## eif-4a3 RNA helicase, Caenorhabditis elegans [Q9BL61]

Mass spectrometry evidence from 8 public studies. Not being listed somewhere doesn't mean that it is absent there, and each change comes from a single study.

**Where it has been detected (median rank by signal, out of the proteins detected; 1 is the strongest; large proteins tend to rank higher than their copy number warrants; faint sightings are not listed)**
  whole organism [rank 450 of 5100 (3 studies, 330 to 1100)]
  embryo [rank 290 of 1900 (1 study)]
  L4 larva [rank 600 of 1700 (1 study)]
  whole worm [rank 820 of 1400 (1 study)]

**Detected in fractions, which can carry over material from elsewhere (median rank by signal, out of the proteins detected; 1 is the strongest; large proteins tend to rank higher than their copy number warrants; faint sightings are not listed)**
  whole animal, insoluble fraction [rank 630 of 3900 (1 study)]

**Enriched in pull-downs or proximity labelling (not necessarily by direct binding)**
  anti-Lys48-linked polyubiquitin IP vs anti-FLAG control IP — immunoprecipitates from wild-type Caenorhabditis elegans at day 5 of adulthood — 3.8× (n=3)
  UV-crosslinked vs non-crosslinked oligo(dT) capture, wild type — oligo(dT) pull-downs from young adult wild-type Caenorhabditis elegans worms — 28× (n=2)
  UV-crosslinked vs non-crosslinked oligo(dT) capture, vhl-1(ok161) mutant — oligo(dT) pull-downs from young adult vhl-1(ok161) mutant Caenorhabditis elegans worms — 15× (n=2)